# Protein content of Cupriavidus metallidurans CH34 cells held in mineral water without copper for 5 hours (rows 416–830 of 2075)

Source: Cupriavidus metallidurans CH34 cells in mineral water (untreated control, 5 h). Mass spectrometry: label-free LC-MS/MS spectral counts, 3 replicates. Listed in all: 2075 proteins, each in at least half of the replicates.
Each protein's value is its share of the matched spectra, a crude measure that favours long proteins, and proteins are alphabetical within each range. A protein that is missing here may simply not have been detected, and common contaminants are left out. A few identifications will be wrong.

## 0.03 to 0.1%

| Gene name | Protein |
| --- | --- |
| aatA | Aspartate aminotransferase |
| accA | Acetyl-coenzyme A carboxylase carboxyl transferase subunit alpha |
| accB | Acetyl/propionyl-CoA carboxylase,carboxyltransferase subunit |
| accD | Acetyl-coenzyme A carboxylase carboxyl transferase subunit beta |
| acpA | Putative acid phosphatase protein |
| acrB | Efflux pump membrane transporter |
| acrC | Cation/multidrug efflux system outer membrane porin |
| adk | Adenylate kinase |
| aleB | Ferric alcaligin E |
| argF | Ornithine carbamoyltransferase |
| argS | Arginine--tRNA ligase |
| arnB | PLP-dependent aminotransferase, UDP-4-amino-4-deoxy-L-arabinose--oxoglutarate aminotransferase |
| aroA | 3-phosphoshikimate 1-carboxyvinyltransferase |
| aroB | 3-dehydroquinate synthase |
| aroG | Phospho-2-dehydro-3-deoxyheptonate aldolase |
| atpG | ATP synthase gamma chain |
| atpH | ATP synthase subunit delta |
| bcp | Thioredoxin peroxidase |
| betA2 | Choline dehydrogenase, a flavoprotein |
| bioD | ATP-dependent dethiobiotin synthetase BioD |
| bipA | 50S ribosomal subunit assembly factor BipA |
| boxB | Benzoyl-CoA oxygenase component B |
| bph2 | Histone-like DNA-binding protein |
| can | Carbonic anhydrase |
| carA | Carbamoyl-phosphate synthase small chain |
| cbbA2 | Fructose-1,6-bisphosphate aldolase |
| cbbG1 | Glyceraldehyde-3-phosphate dehydrogenase |
| cbbJ2 | Triosephosphate isomerase |
| cfa | Cyclopropane-fatty-acyl-phospholipid synthase |
| clpX | ATP-dependent Clp protease ATP-binding subunit ClpX |
| cobW | Cobalamin (Vitamin B12) synthesis |
| comL | Outer membrane protein assembly factor BamD |
| coxM | Putative carbon-monoxide dehydrogenase (Acceptor) |
| cphA1 | Cyanophycin synthase |
| cphA2 | Cyanophycin synthase |
| cpo | Non-heme chloroperoxidase (Chloride peroxidase) (CPO-F) (Chloroperoxidase F) |
| cpoB | Cell division coordinator CpoB |
| csp | Cold-shock DNA-binding protein family |
| cysS | Cysteine--tRNA ligase |
| dapC | Probable succinyldiaminopimelate aminotransferase protein |
| dapE | Succinyl-diaminopimelate desuccinylase |
| ddl | D-alanine--D-alanine ligase |
| der | GTPase Der |
| dfp | Coenzyme A biosynthesis bifunctional protein CoaBC |
| dgt | Deoxyguanosinetriphosphate triphosphohydrolase-like protein |
| dnaJ | Chaperone protein DnaJ |
| dnaX | DNA polymerase III subunit gamma/tau |
| dppA | Periplasmic dipeptide transport protein (ABC-type dipeptide transport system, periplasmic component) |
| dsbC | Thiol:disulfide interchange protein |
| dxr | 1-deoxy-D-xylulose 5-phosphate reductoisomerase |
| dxs | 1-deoxy-D-xylulose-5-phosphate synthase |
| eda | 2-dehydro-3-deoxy-phosphogluconate aldolase |
| edd1 | Phosphogluconate dehydratase |
| efp | Elongation factor P |
| fabD | Malonyl CoA-acyl carrier protein transacylase |
| fabH | 3-oxoacyl-[acyl-carrier-protein] synthase 3 |
| fadA | Acetyl-CoA C-acyltransferase |
| fahA | Fumarylacetoacetase |
| fbp | Peptidyl-prolyl cis-trans isomerase |
| fbp2 | Fructose-1,6-bisphosphatase class 1 2 |
| fdhA | Formate dehydrogenase alpha subunit (Fe4S4 domain) |
| ffh | Signal recognition particle protein |
| fmt | Methionyl-tRNA formyltransferase |
| folC | Dihydrofolate synthase/folylpolyglutamate synthase |
| folD | Bifunctional protein FolD |
| frmA | S-(hydroxymethyl)glutathione dehydrogenase |
| frr | Ribosome-recycling factor |
| ftsZ | Cell division protein FtsZ |
| fur | Ferric uptake regulation protein |
| gcdH | Glutaryl-CoA dehydrogenase |
| gcvH | Glycine cleavage system H protein |
| gcvP | Glycine dehydrogenase (decarboxylating) |
| glcD | Glycolate oxidase subunit, FAD-linked |
| glcD2 | Glycolate oxidase subunit GlcD |
| glcE | Glycolate oxidase FAD binding subunit |
| glmU | Bifunctional protein GlmU |
| glnB | Regulatory protein P-II for glutamine synthetase |
| glnE | Bifunctional glutamine synthetase adenylyltransferase/adenylyl-removing enzyme |
| gltJ | Glutamate and aspartate transporter subunit membrane component of ABC superfamily |
| gltX | Glutamate--tRNA ligase |
| glyQ | Glycine--tRNA ligase alpha subunit |
| gpmA | 2,3-bisphosphoglycerate-dependent phosphoglycerate mutase |
| greA | Transcription elongation factor GreA |
| gspD | General secretory pathway component, cryptic |
| gst | Glutathione S-transferase enzyme with thioredoxin-like domain protein |
| gstF | Glutathione s-transferase transmembrane protein |
| gstN | Glutathione s-transferase protein |
| gyaR | Glyoxylate reductase |
| hbdA | 3-hydroxybutyryl-CoA dehydrogenase |
| hemDX | Putative bifunctional protein (Uroporphyrinogen-III synthase transmembrane protein and Uroporphyrin-III C-methyltransferase) |
| hemE | Uroporphyrinogen decarboxylase |
| hemK1 | Methylase of polypeptide chain release factors |
| hfq | RNA-binding protein Hfq |
| hipO | Hippurate hydrolase (Benzoylglycine amidohydrolase) (Hippuricase) |
| hisB | Imidazoleglycerol-phosphate dehydratase |
| hisF | Imidazole glycerol phosphate synthase subunit HisF |
| hisG | ATP phosphoribosyltransferase |
| hisZ | ATP phosphoribosyltransferase regulatory subunit |
| hldD | ADP-L-glycero-D-manno-heptose-6-epimerase |
| hlpA | Periplasmic chaperone |
| hoxK | HoxK membrane-bound (NiFe) hydrogenase small subunit (Belongs to CMGI-2) |
| hprK | HPr kinase/phosphorylase |
| hpt | Hypoxanthine phosphoribosyltransferase |
| hutG1 | N-Formylglutamate amidohydrolase |
| hypD2 | Hydrogenase maturation factor |
| ilvA | L-threonine dehydratase |
| ilvH | Acetolactate synthase |
| infC | Translation initiation factor IF-3 |
| iorA | Isoquinoline 1-oxidoreductase subunit alpha |
| iscS | Cysteine desulfurase IscS |
| ispG | 4-hydroxy-3-methylbut-2-en-1-yl diphosphate synthase (flavodoxin) |
| kdgK | 2-Keto-3-deoxygluconate kinase |
| kdsB | 3-deoxy-manno-octulosonate cytidylyltransferase |
| kdsD2 | D-arabinose 5-phosphate isomerase |
| lemA | LemA like protein |
| lepA | Elongation factor 4 |
| ligA | DNA ligase |
| livF1 | Leucine/isoleucine/valine transporter subunit, ATP-binding component of ABC superfamily |
| livF2 | Leucine/isoleucine/valine transporter subunit, ATP-binding component of ABC superfamily |
| livF5 | Leucine/isoleucine/valine transporter subunit, ATP-binding component of ABC superfamily |
| livG5 | Leucine/isoleucine/valine transporter subunit, ATP-binding component of ABC superfamily |
| lolA | Outer-membrane lipoprotein carrier protein |
| lptB | Lipopolysaccharide export system ATP-binding protein LptB |
| lptD | LPS-assembly protein LptD |
| lpxA | Acyl-[acyl-carrier-protein]--UDP-N-acetylglucosamine O-acyltransferase |
| lpxD | UDP-3-O-acylglucosamine N-acyltransferase |
| maiA | Maleylacetoacetate isomerase |
| map | Methionine aminopeptidase |
| metC | Cystathionine beta-lyase, PLP-dependent |
| metF | Methylenetetrahydrofolate reductase |
| metQ | DL-methionine transporter subunit periplasmic-binding component of ABC superfamily |
| mfd | Transcription-repair-coupling factor |
| moeA | Molybdopterin molybdenumtransferase |
| mogA | Molybdochelatase MogA, involved in Moco biosynthesis |
| mpl | UDP-N-acetylmuramate--L-alanyl-gamma-D-glutamyl-meso-2,6-diaminoheptandioate ligase |
| mrcA | Penicillin-binding protein 1A |
| mscL | Large-conductance mechanosensitive channel |
| mscS | Mechanosensitive ion channel |
| murE | UDP-N-acetylmuramoyl-L-alanyl-D-glutamate--2,6-diaminopimelate ligase |
| nadB | L-aspartate oxidase |
| nagZ | Beta-hexosaminidase |
| ndk | Nucleoside diphosphate kinase |
| nppD | 2-nitropropane dioxygenase |
| nuoB | NADH-quinone oxidoreductase subunit B |
| nuoC | NADH-quinone oxidoreductase subunit C |
| obg | GTPase Obg |
| ompW1 | Porin, OmpW family |
| oxyR | Oxidative stress-inducible genes activator |
| paaF | Enoyl-CoA hydratase-isomerase |
| paaH | 3-hydroxybutyryl-CoA dehydrogenase |
| paaY | Carbonic anhydrase/acetyltransferase, isoleucine patch superfamily |
| panB | 3-methyl-2-oxobutanoate hydroxymethyltransferase |
| panC | Pantothenate synthetase |
| panE | 2-dehydropantoate 2-reductase |
| parA | ATPase involved in plasmid partitioning ParA |
| pcnB | Poly(A) polymerase I |
| pdxH | Pyridoxine/pyridoxamine 5'-phosphate oxidase |
| pdxJ | Pyridoxine 5'-phosphate synthase |
| petB | Cytochrome b |
| phaR | Transcriptional regulator of Polyhydroxyalkanoate synthesis (Repressor) |
| pheA | Bifunctional chorismate mutase/prephenate dehydratase |
| pheS | Phenylalanine--tRNA ligase alpha subunit |
| phnW | 2-aminoethylphosphonate--pyruvate transaminase |
| phoB | Phosphate regulon transcriptional regulatory protein PhoB |
| phoU | Phosphate-specific transport system accessory protein PhoU |
| pilA | Type IV pilus structural subunit PilA |
| pilJ | Type IV pilus transmembrane protein PilJ |
| pilL2 | Histidine kinase |
| pntB | NAD(P) transhydrogenase subunit beta |
| polA | DNA polymerase I |
| porG | Pyruvate-flavodoxin oxidoreductase |
| ppa | Inorganic pyrophosphatase |
| ppnP | Pyrimidine/purine nucleoside phosphorylase |
| proC | Pyrroline-5-carboxylate reductase |
| prpB | 2-methylisocitrate lyase |
| prpE | Propionyl-CoA synthetase |
| ptsI | Phosphoenolpyruvate-protein phosphotransferase |
| purD | Phosphoribosylamine--glycine ligase |
| purT | Formate-dependent phosphoribosylglycinamide formyltransferase |
| putA | Bifunctional protein PutA |
| puuC | Gamma-Glu-gamma-aminobutyraldehyde dehydrogenase, NAD(P)H-dependent |
| pyrB | Aspartate carbamoyltransferase catalytic subunit |
| pyrC | Dihydroorotase |
| pyrD | Dihydroorotate dehydrogenase (quinone) |
| pyrE | Orotate phosphoribosyltransferase |
| pyrF | Orotidine 5'-phosphate decarboxylase |
| rfaE | Fused heptose 7-phosphate kinase heptose 1-phosphate adenyltransferase |
| rfbB | dTDP-glucose 4,6-dehydratase |
| rfbC | dTDP-4-dehydrorhamnose 3,5-epimerase |
| ribC | Riboflavin synthase alpha chain |
| ribH | 6,7-dimethyl-8-ribityllumazine synthase |
| Rmet_0024 | Carboxypeptidase G2 (CPDG2) |
| Rmet_0079 | Uncharacterized protein |
| Rmet_0084 | Predicted hydrolase or acyltransferase (Alpha/beta hydrolase superfamily) |
| Rmet_0090 | Response regulator, NarL-family |
| Rmet_0094 | DUF883 domain-containing protein |
| Rmet_0107 | Short-chain dehydrogenase/reductase SDR |
| Rmet_0109 | 2-hydroxychromene-2-carboxylate isomerase |
| Rmet_0113 | Enoyl-CoA hydratase/carnithine racemase |
| Rmet_0137 | Copper chaperone PCu(A)C |
| Rmet_0151 | Predicted esterase of the alpha-beta hydrolase superfamily |
| Rmet_0152 | PPK2 domain-containing protein |
| Rmet_0176 | Soluble lytic murein transglycosylase |
| Rmet_0182 | Putative short chain dehydrogenase/reductase SDR, oxidoreductase protein |
| Rmet_0192 | Putative type-4 fimbrial biogenesis pilY1-related protein |
| Rmet_0203 | Lipid A deacylase |
| Rmet_0211 | Diadenosine tetraphosphate (Ap4A) hydrolase and other HIT family hydrolases |
| Rmet_0218 | ABC-type transporter, periplasmic component: HAAT family |
| Rmet_0274 | Putative transferase/phosphorylase |
| Rmet_0372 | Import inner membrane translocase, subunit Tim44 |
| Rmet_0389 | Enoyl-CoA hydratase/carnithine racemase |
| Rmet_0545 | Alcohol dehydrogenase, zinc-containing |
| Rmet_0785 | Probable transcriptional regulatory protein Rmet_0785 |
| Rmet_0802 | Putative ABC-type transporter glycine betaine/L-proline transporter, ATPase subunit, ATPase component: QAT family |
| Rmet_0819 | Putative acyl-CoA transferase/carnitine dehydratase |
| Rmet_0855 | Uncharacterized stress-induced protein |
| Rmet_0880 | Putative outer membrane protein (Porin) |
| Rmet_0965 | HTH cro/C1-type domain-containing protein |
| Rmet_0972 | Putative aminoglycoside phosphotransferase |
| Rmet_0979 | Zinc-carboxypeptidase |
| Rmet_1021 | Uncharacterized protein |
| Rmet_1035 | Short-chain alcohol dehydrogenases SDR |
| Rmet_1133 | Alpha/beta hydrolase fold:Thioesterase |
| Rmet_1135 | CBS domain-containing protein |
| Rmet_1147 | Short-chain dehydrogenase/reductase SDR |
| Rmet_1168 | Putative acetyl transferase protein |
| Rmet_1187 | DUF1488 domain-containing protein |
| Rmet_1207 | 4Fe-4S ferredoxin, iron-sulfur binding protein |
| Rmet_1209 | ABC transporter-related protein |
| Rmet_1226 | Extracellular ligand-binding receptor |
| Rmet_1472 | KAP P-loop |
| Rmet_1570 | DUF1993 domain-containing protein |
| Rmet_1584 | 2-methylaconitate cis-trans isomerase PrpF |
| Rmet_1600 | NAD(P)/FAD-dependent oxidoreductase |
| Rmet_1636 | Acetolactate synthase large subunit |
| Rmet_1733 | Outer membrane protein (Porin) |
| Rmet_1849 | Putative oxidoreductase/alcolhol dehydrogenase |
| Rmet_1952 | GCN5-related N-acetyltransferase |
| Rmet_2034 | Pseudouridine synthase |
| Rmet_2107 | HTH cro/C1-type domain-containing protein |
| Rmet_2119 | NADPH:quinone oxidoreductase |
| Rmet_2190 | RNA-binding protein, containing KH domain |
| Rmet_2243 | Uncharacterized protein |
| Rmet_2452 | Ferredoxin--NADP reductase 2 |
| Rmet_2494 | DUF2863 family protein |
| Rmet_2512 | Putative endoribonuclease L-PSP (Protein synthesis inhibitor) |
| Rmet_2540 | ABC-type transporter, periplasmic component, probable glutamate and aspartate transporter |
| Rmet_2547 | 2OG-FeII_Oxy_3 domain-containing protein |
| Rmet_2696 | Aminotransferase |
| Rmet_2722 | Putative exopolysaccharide chain length determinant protein |
| Rmet_2723 | Polysaccharide biosynthesis protein CapD-type |
| Rmet_2861 | Ferredoxin:Oxidoreductase FAD/NAD(P)-binding:Oxidoreductase FAD-binding region |
| Rmet_2948 | L-carnitine dehydratase/bile acid-inducible protein F |
| Rmet_2966 | Response regulator containing an atypical phosphorylation pocket |
| Rmet_2968 | 2-hydroxychromene-2-carboxylate isomerase |
| Rmet_3071 | Histone H1-like protein HC2 |
| Rmet_3075 | DUF2147 domain-containing protein |
| Rmet_3083 | Putative lipoprotein |
| Rmet_3116 | AAA domain-containing protein |
| Rmet_3122 | Glutathione-dependent peroxiredoxin |
| Rmet_3153 | ABC-type branched-chain amino acid transport system, periplasmic component |
| Rmet_3233 | Periplasmic serine endoprotease DegP-like |
| Rmet_3238 | Diadenosine tetraphosphate (Ap4A) hydrolase or other HIT (Histidine triad) family hydrolase |
| Rmet_3395 | HTH OST-type domain-containing protein |
| Rmet_3421 | DrsE domain-containing protein |
| Rmet_3428 | BON domain-containing protein |
| Rmet_3459 | SPFH domain-containing protein |
| Rmet_3470 | Enoyl-CoA hydratase/isomerase |
| Rmet_3473 | Cytochrome c family protein |
| Rmet_3513 | ABC-type transporter, periplasmic component |
| Rmet_3528 | Aldo/keto reductase |
| Rmet_3554 | FAD-dependent pyridine nucleotide-disulphide oxidoreductase |
| Rmet_3559 | Two-component system response regulator(CheY-like receiver) |
| Rmet_3566 | LysM domain-containing protein |
| Rmet_3579 | EF-hand domain-containing protein |
| Rmet_3645 | Carboxymethylenebutenolidase (Dienelactone) hydrolase (DLH) |
| Rmet_3665 | M20_dimer domain-containing protein |
| Rmet_3676 | UDP-glucose 4-epimerase |
| Rmet_3697 | UPF0502 protein Rmet_3697 |
| Rmet_3906 | SpoVR family protein |
| Rmet_3951 | DUF748 domain-containing protein |
| Rmet_3964 | DUF112 domain-containing protein |
| Rmet_3973 | Putative methyl-accepting chemotaxis sensory transducer |
| Rmet_4076 | Putative short-chain dehydrogenase/reductase SDR |
| Rmet_4096 | NAD(P)H dehydrogenase (quinone) |
| Rmet_4140 | Putative methyltransferase |
| Rmet_4370 | Zinc-type alcohol dehydrogenase-like protein |
| Rmet_4373 | Transcriptional regulator, XRE family |
| Rmet_4545 | Short-chain fatty acid transporter |
| Rmet_4584 | Amino acid ABC transporter permease |
| Rmet_4688 | Uncharacterized protein |
| Rmet_4689 | Uncharacterized protein |
| Rmet_4756 | 17kDa_Anti_2 domain-containing protein |
| Rmet_4772 | D-aminoacylase (N-acyl-D-amino-acid deacylase) |
| Rmet_4773 | Putative endoribonuclease L-PSP |
| Rmet_4840 | Putative ABC transporter, periplasmic binding component involved in Fe3+ transport |
| Rmet_4859 | Putative NADH-depentdent flavin oxidoreductase |
| Rmet_4870 | Glutamate carboxypeptidase, metallopeptidase |
| Rmet_4890 | M20_dimer domain-containing protein |
| Rmet_4943 | Putative iron-containing alcohol dehydrogenase |
| Rmet_5124 | Phasin domain-containing protein |
| Rmet_5304 | Metallophosphoesterase |
| Rmet_5402 | Putative alkyl sulfatase |
| Rmet_5623 | Peptidyl-prolyl cis-trans isomerase |
| Rmet_5664 | DUF3761 domain-containing protein |
| Rmet_5753 | Four-helix bundle copper-binding protein |
| Rmet_5786 | Beta-lactamase family protein |
| Rmet_5796 | D-isomer specific 2-hydroxyacid dehydrogenase, NAD-binding |
| Rmet_5870 | Transcriptional regulator, GntR family |
| Rmet_5908 | Acyl-CoA dehydrogenase-like protein |
| Rmet_5925 | 3-dmu-9_3-mt domain-containing protein |
| Rmet_6090 | Histone-like bacterial DNA-binding protein (Bph2) |
| rng | Ribonuclease G |
| rplI | Large ribosomal subunit protein bL9 |
| rplK | Large ribosomal subunit protein uL11 |
| rplL | Large ribosomal subunit protein bL12 |
| rplN | Large ribosomal subunit protein uL14 |
| rplO | Large ribosomal subunit protein uL15 |
| rplP | Large ribosomal subunit protein uL16 |
| rplQ | Large ribosomal subunit protein bL17 |
| rplS | Large ribosomal subunit protein bL19 |
| rplT | Large ribosomal subunit protein bL20 |
| rplU | Large ribosomal subunit protein bL21 |
| rplV | Large ribosomal subunit protein uL22 |
| rpmB | Large ribosomal subunit protein bL28 |
| rpmE2 | Large ribosomal subunit protein bL31B |
| rpmG | Large ribosomal subunit protein bL33 |
| rpsF | Small ribosomal subunit protein bS6 |
| rpsI | Small ribosomal subunit protein uS9 |
| rpsJ | Small ribosomal subunit protein uS10 |
| rpsK | Small ribosomal subunit protein uS11 |
| rpsL | Small ribosomal subunit protein uS12 |
| rpsM | Small ribosomal subunit protein uS13 |
| rpsN | Small ribosomal subunit protein uS14 |
| rpsO | Small ribosomal subunit protein uS15 |
| rpsP | 30S ribosomal protein S16 |
| rpsQ | Small ribosomal subunit protein uS17 |
| rpsR | Small ribosomal subunit protein bS18 |
| rpsS | Small ribosomal subunit protein uS19 |
| rpsT | Small ribosomal subunit protein bS20 |
| rseB | Anti-sigma factor, negative regulator of sigma24 activity |
| rsuA1 | 16S rRNA uridine-516 pseudouridylate synthase |
| serC | Phosphoserine aminotransferase |
| smc | Chromosome partition protein Smc |
| sodC | Superoxide dismutase |
| sohB | Peptidase S49, periplasmic serine protease (ClpP class) |
| soxB | Sulfur/thiosulfate oxidation protein SoxB |
| soxZ | Sulfur oxidation protein (SoxZ) |
| sseA | Sulfurtransferase |
| sspA | Stringent starvation protein A |
| stpA | Histone-like nucleoid-structuring protein HNS-like: transcriptional regulator |
| suhB | Inositol-1-monophosphatase |
| sun | tRNA and rRNA cytosine-C5-methylase (Sun protein) |
| tal | Transaldolase |
| thrS | Threonine--tRNA ligase |
| tldD | Peptidase |
| trpB | Tryptophan synthase beta chain |
| trpE | Anthranilate synthase component 1 |
| trpS | Tryptophan--tRNA ligase |
| ttg2D | ABC-type transporter, auxilary periplasmic component involved in toluene tolerance |
| ttuD | Hydroxypyruvate reductase |
| ubiD | 3-octaprenyl-4-hydroxybenzoate carboxy-lyase |
| ubiE | Ubiquinone/menaquinone biosynthesis C-methyltransferase UbiE |
| ubiH | 2-octaprenyl-6-methoxyphenol hydroxylase, FAD/NAD(P)-binding protein |
| ugd | UDP-glucose 6-dehydrogenase |
| uspA1 | Universal stress protein, UspA family |
| uspA3 | Universal stress protein, UspA family |
| uspA6 | Universal stress protein, UspA family |
| uspA8 | Universal stress protein, UspA family |
| ybbK | Putative protease, membrane anchored |
| ybdL | Methionine aminotransferase, PLP-dependent |
| ybhB | Phospholipid-binding protein |
| ycaC | Isochorismatase hydrolase |
| ycbY | Conserved AdoMet-dependent methyltransferase with RNA interaction domain |
| ychF | Ribosome-binding ATPase YchF |
| yjgR | Putative ATPase |
| yjjK | Energy-dependent translational throttle protein EttA |
| zwf | Glucose-6-phosphate 1-dehydrogenase |

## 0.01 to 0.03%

| Symbol | Name |
| --- | --- |
| catA | Catechol 1,2-dioxygenase |
| cbbT1 | Transketolase |
| ccoP | Cbb3-type cytochrome c oxidase subunit |
| clpA | ATPase and specificity subunit of ClpA-ClpP ATP-dependent serine protease, chaperone activity |
| fabZ | 3-hydroxyacyl-[acyl-carrier-protein] dehydratase FabZ |
| glpQ | Putative glycerophosphoryl diester phosphodiesterase, periplasmic protein |
| hemC | Porphobilinogen deaminase |
| ispA | Geranyltranstransferase |
| kbl | 2-amino-3-ketobutyrate coenzyme A ligase |
| lepB | Signal peptidase I |
| lysA2 | Diaminopimelate decarboxylase |
| mmfS | Histidine kinase |
| murD | UDP-N-acetylmuramoylalanine--D-glutamate ligase |
| pgi | Glucose-6-phosphate isomerase |
| pyrR | Bifunctional protein: pyrimidine operon regulatory protein/uracil phosphoribosyltransferase (UPRTase) |
| rluD | 23S rRNA pseudouridine synthase |
| Rmet_0069 | Putative lipoprotein |
| Rmet_0070 | ABC-type transporter, periplasmic component |
| Rmet_0292 | Tetratricopeptide TPR_2 repeat protein |
| Rmet_0408 | OsmC family protein |
| Rmet_0550 | PPK2 domain-containing protein |
| Rmet_0758 | Alkylhydroperoxidase AhpD core:Uncharacterized peroxidase-related protein |
| Rmet_1063 | Ferredoxin--NADP reductase 1 |
| Rmet_1706 | Surface antigen domain-containing protein |
| Rmet_2022 | Enoyl-CoA hydratase/isomerase |
| Rmet_2240 | Uncharacterized protein |
| Rmet_2625 | Cytokinin riboside 5'-monophosphate phosphoribohydrolase |
| Rmet_2982 | VOC domain-containing protein |
| Rmet_3102 | CNP1 domain-containing protein |
| Rmet_3210 | Dihydrodipicolinate reductase |
| Rmet_3905 | UPF0229 protein Rmet_3905 |
| Rmet_4170 | NAD-dependent epimerase/dehydratase |
| Rmet_5788 | DSBA oxidoreductase |
| secF | Protein-export membrane protein SecF |
| sspB | ClpXP protease specificity-enhancing factor |
| uvrA1 | UvrABC system protein A |
| zapD | Cell division protein ZapD |